## At2g20020 (CRS2-associated factor 1, chloroplastic), Arabidopsis thaliana

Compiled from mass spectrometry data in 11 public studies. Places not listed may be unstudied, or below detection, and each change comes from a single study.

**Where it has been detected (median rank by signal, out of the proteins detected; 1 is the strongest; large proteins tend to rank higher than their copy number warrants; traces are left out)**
  shoot | rank 2200 of 4800 (2 studies, 2100 to 2300)
  seedling | rank 3100 of 6100 (3 studies, 2600 to 3900)
  whole plant | rank 4700 of 7700 (2 studies, 3000 to 6500)

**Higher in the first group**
  clpc1 mutant vs wild type — seedlings of Arabidopsis thaliana Col-0 — 7.6x (n=3)
  gun1-101 clpc1 double mutant (20 days) vs wild type (11 days) — seedlings of Arabidopsis thaliana Col-0 — 13x (n=3)
  lon1-1 mutant vs wild type Col-0 — 8-day-old dark-grown seedlings of Arabidopsis thaliana — 1.7x (n=3)
  var1-1 mutant vs wild type, under cold stress at 12 °C — whole Arabidopsis thaliana plants — 2.2x (n=3)

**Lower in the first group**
  cycloheximide (24 h) vs no cycloheximide (24 h), wild type — 15-day-old Arabidopsis thaliana Col-0 seedlings grown on MS agar with 1% sucrose — 2.5x (n=5)
  carbon starvation vs control with carbon — Arabidopsis thaliana Col-0 plants — 3.3x (n=4)
  nitrogen starvation vs control with nitrogen — Arabidopsis thaliana Col-0 plants — 5.4x (n=4)
  carbon starvation vs control with carbon, in atg5 knockout — Arabidopsis thaliana plants — 2.5x (n=4)
  nitrogen starvation vs control with nitrogen, in atg5 knockout — Arabidopsis thaliana plants — 2.8x (n=4); this study has 2 more such comparisons